# Helicobacter pylori ftsA (Cell division protein FtsA)

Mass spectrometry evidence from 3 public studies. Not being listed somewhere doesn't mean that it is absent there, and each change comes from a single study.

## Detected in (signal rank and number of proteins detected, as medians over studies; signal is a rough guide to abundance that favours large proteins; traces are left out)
- cultured cells; #330 of 1100 (3 studies, 180 to 520)

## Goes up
- trypsin shaving vs no trypsin, 10 min, unfixed cells, in shaving supernatant of live Helicobacter pylori strain J99 cells: 26-fold (n=4)
- trypsin shaving vs no trypsin, 20 min, unfixed cells, in shaving supernatant of live Helicobacter pylori strain J99 cells: 40-fold (n=4)
- trypsin shaving vs no trypsin, 30 min, unfixed cells, in shaving supernatant of live Helicobacter pylori strain J99 cells: 37-fold (n=4)
- trypsin shaving vs no trypsin, 10 min, PFA-fixed cells, in shaving supernatant of live Helicobacter pylori strain J99 cells: 22-fold (n=4); this study has 2 more such comparisons